ADA Adenosine deaminase, Gallus gallus

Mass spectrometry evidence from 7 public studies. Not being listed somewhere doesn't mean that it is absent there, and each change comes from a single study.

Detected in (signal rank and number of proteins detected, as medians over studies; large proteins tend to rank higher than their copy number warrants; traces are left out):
- DT40 cells — rank 250 of 5100 (2 studies, 130 to 380)
- bursa of Fabricius (Gallus gallus with Reticuloendotheliosis virus) — rank 1900 of 5600 (1 study)
- DF-1 cells (Gallus gallus with Infectious bursal disease virus) — rank 1700 of 2900 (1 study)
- liver — rank 2700 of 5300 (1 study)
- brain — rank 3400 of 6300 (1 study)

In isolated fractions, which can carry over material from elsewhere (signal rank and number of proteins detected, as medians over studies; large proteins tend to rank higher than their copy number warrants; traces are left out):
- DT40 cells, chromatin — rank 1000 of 4200 (1 study)

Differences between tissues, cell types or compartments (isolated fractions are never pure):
- migrasomes (collagen) vs cell body [Gallus gallus embryo cells]: 1.9-fold lower (n=3)
- migrasomes (trypsin) vs cell body [Gallus gallus embryo cells]: 2.2-fold lower (n=2)